Salmo salar LOC106612366 Coagulation factor IX-like

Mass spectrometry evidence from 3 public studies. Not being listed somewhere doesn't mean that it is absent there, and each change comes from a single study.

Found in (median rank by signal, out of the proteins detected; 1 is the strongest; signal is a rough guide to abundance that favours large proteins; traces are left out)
• blood plasma [no. 120 of 370 (1 study)]
• blood serum [no. 270 of 440 (1 study)]
• pituitary gland [no. 6500 of 9400 (1 study)]